**Cytochrome P450 4F3 (Cyp4f3) in Mus musculus**

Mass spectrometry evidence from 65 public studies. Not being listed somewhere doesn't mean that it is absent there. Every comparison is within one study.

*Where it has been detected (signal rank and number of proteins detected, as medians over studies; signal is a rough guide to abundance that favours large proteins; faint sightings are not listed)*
blood basophils [rank 360 of 3700 (1 study)]
spinal cord macrophages [rank 770 of 8400 (1 study)]
blood myeloid cells [rank 680 of 6000 (1 study)]
liver-recruited macrophages [rank 1200 of 4600 (1 study)]
spleen B cells [rank 1400 of 5900 (2 studies, 1200 to 1500)]
lung neutrophils [rank 1300 of 4000 (2 studies, 970 to 1600)]
marginal zone B cells [rank 1600 of 4900 (1 study)]
splenic marginal zone B cells [rank 1600 of 4900 (1 study)]
peritoneal exudate cells [rank 1700 of 4700 (1 study)]
alveolar macrophages [rank 1600 of 4000 (1 study)]
synovial fluid cells [rank 1400 of 3100 (1 study)]
B cells [rank 2000 of 6000 (3 studies, 1500 to 5100)]
bone marrow-derived dendritic cells (Mus musculus with Murine coronavirus) [rank 1300 of 2600 (1 study)]
bone marrow neutrophils [rank 1900 of 4100 (2 studies, 1300 to 2400)]
bone marrow monocytes [rank 2000 of 4100 (1 study)]
bone marrow-derived dendritic cells [rank 1700 of 2900 (2 studies, 1200 to 2100)]
spleen [rank 2800 of 8100 (5 studies, 2300 to 3800)]
activated B cells [rank 2800 of 7800 (2 studies, 1700 to 3900)]
lineage-negative bone marrow cells [rank 2000 of 4000 (1 study)]
peritoneal mast cells [rank 2200 of 4700 (1 study)]
preosteoclasts [rank 2600 of 5600 (1 study)]
microglia [rank 3000 of 7400 (1 study)]
colon [rank 3100 of 7500 (1 study)]
AML cells [rank 2700 of 5600 (1 study)]
jejunum [rank 3300 of 7600 (2 studies, 1700 to 4800)]
bone marrow inflammatory monocytes [rank 3000 of 6700 (1 study)]
liver [rank 3300 of 6200 (13 studies, middle half 3000 to 3900)]
bone marrow-derived macrophages [rank 3900 of 7000 (2 studies, 3500 to 4300)]
J774A.1 cells [rank 3600 of 5900 (1 study)]
lung [rank 3900 of 6600 (5 studies, 2000 to 4900)]
splenic red pulp macrophages [rank 3800 of 6400 (1 study)]
CD4+ T cells [rank 4400 of 7100 (1 study)]

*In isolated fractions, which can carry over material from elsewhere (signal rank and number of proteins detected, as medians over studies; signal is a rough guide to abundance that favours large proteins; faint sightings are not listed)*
bone marrow, membranes [rank 970 of 8500 (1 study)]
liver, mitochondria [rank 800 of 2700 (1 study)]

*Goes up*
primary B cells from mouse lymph nodes, activated in culture | rapamycin vs no rapamycin, both with anti-IgM + anti-CD40 + IL-4 | 1.7× (n=3)
primary B cells from mouse lymph nodes | MYCi361 vs untreated, both activated | 1.8× (n=3)
splenic CD23+ B cells from mice, purified and stimulated in vitro | TLR9 ligand added vs none, in wild-type B cells stimulated with anti-IgM and anti-CD40 | 2.3× (n=4)
splenic CD23+ B cells from mice, purified and stimulated in vitro | TLR9 ligand added vs none, in Rock1 knockout B cells stimulated with anti-IgM and anti-CD40 | 2.3× (n=4)
sorted CD45-intermediate B220-intermediate IgM-negative pro- and pre-B cell precursors from bone marrow of mice | leukemia with heterozygous mutant IL7R vs control pro/pre-B cells | 15× (n=3)
mouse CD8 T cells activated and expanded in culture for 8 days | SGC-0946 vs DMSO | 1.8× (n=4)
neutrophils differentiated from mouse Hoxb8 cells for 4 days vs mouse Hoxb8 cell-derived progenitors, before differentiation | day 4 neutrophils vs day 0 progenitors, control cells | quantified only in d4 control (n=3)
mini-gut organoids grown from mouse Lgr5+ intestinal stem cells in Matrigel | differentiated enterocyte-like state (Wnt inhibition with IWP-2) vs crypt-like state (Wnt stimulation with CHIR99021) | 2× (n=3)
mini-gut organoids grown in Matrigel from mouse Lgr5+ intestinal stem cells | differentiated (Wnt inhibition, IWP-2) vs crypt-like (Wnt stimulation, CHIR99021) | 2× (n=3)
liver of mice | CDAHFD vs regular chow | 2.1× (n=6)
liver of male C57BL/6 mice | NPLC0393 vs no NPLC0393, both with CCl4 | 1.3× (n=3)
liver of C57BL/6J mice | 4 weeks vs 1 week of age | 4× (n=10)
pancreas of mice | cerulein-induced acute pancreatitis vs sham | 3.6× (n=6)
proximal colon of mice | treated vs untreated | 2.1× (n=8)
back skin of adult mice | imiquimod with vehicle gel vs vehicle gel only | 1.6× (n=6)
spleen of C57BL/6J mice | 4 weeks vs 1 week of age | 6.2× (n=10)

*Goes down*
primary B cells from mouse lymph nodes, activated in culture | LPS + IL-4 stimulation vs naive | 3× (n=3)
primary B cells from mouse lymph nodes | activated vs naive | 2.6× (n=3)
CD19+ B cells sorted from lymph nodes of adult C57BL/6 mice | LPS and IL-4 (24 h) vs naive | 2.6× (n=3)
B cells purified from lymph nodes of adult C57BL/6 mice | anti-CD40 (40 h) vs naive | 1.6× (n=3)
B cells purified from lymph nodes of adult C57BL/6 mice | anti-CD40 + IL-4 (40 h) vs naive | 5.9× (n=3)
B cells purified from lymph nodes of adult C57BL/6 mice | anti-IgM (40 h) vs naive | 16× (n=3)
B cells purified from lymph nodes of adult C57BL/6 mice | anti-IgM + anti-CD40 (40 h) vs naive | 30× (n=3); this study has 2 more such comparisons
EpCAM+ colonic epithelial cells sorted from distal colon of C57BL/6 mice | wild-type C. rodentium-attached cells (6 dpi) vs uninfected | 1.9× (n=3)
EpCAM+ colonic epithelial cells sorted from distal colon of C57BL/6 mice | CRM12 C. rodentium-attached cells (6 dpi) vs uninfected | 1.7× (n=3)
immortalized mouse macrophages with CRISPR MARCKS knockout | LPS (24 h) vs untreated, in MARCKS knockout cells | 4.2× (n=3)
mitochondria isolated from liver of adult C3H/HeJ mice | DEN-induced tumor vs saline-treated liver | 7× (n=8)
mitochondria isolated from liver of adult C3H/HeJ mice | DEN-induced tumor vs nontumor tissue of DEN-treated mice | 2.8× (n=9)
liver of male C57BL/6 mice | CCl4 vs olive oil control | 1.6× (n=3)
liver of mice | liver-specific Lonp1 knockout vs wild type | 1.8× (n=3)
liver of mice | high-fat diet vs normal chow diet | 1.6× (n=8)
back skin of adult mice | anti-IL-17RA antibody vs vehicle gel, both with imiquimod | 1.6× (n=6)

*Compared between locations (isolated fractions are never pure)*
Mus musculus bone marrow monocytes | CD11b-high vs CD11b-low precursors, both from control mice | 1.5× higher (n=4)
Mus musculus | Lgr5-high cells vs Lgr5-low cells | 2.1× lower (n=12)
Mus musculus | thymus vs spleen | quantified only in spleen (n=3)